# VXN – Vexin in Homo sapiens

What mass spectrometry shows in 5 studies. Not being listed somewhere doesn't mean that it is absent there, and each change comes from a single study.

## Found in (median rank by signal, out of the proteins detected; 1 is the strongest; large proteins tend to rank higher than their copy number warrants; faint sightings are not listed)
  white matter	rank 1800 of 2600 (1 study)
  prefrontal cortex	rank 5600 of 8500 (1 study)

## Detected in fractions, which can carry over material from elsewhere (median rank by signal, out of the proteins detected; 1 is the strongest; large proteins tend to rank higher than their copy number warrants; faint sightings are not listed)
  brain, sarkosyl-insoluble fraction	rank 580 of 2500 (1 study)
  brain white matter, myelin	rank 830 of 4600 (1 study)

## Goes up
  tangle-bearing neurons from Alzheimer's disease vs control neurons, in laser-microdissected hippocampal neurons (CA1 and subiculum) from post-mortem human brain: 6.6-fold (n=11)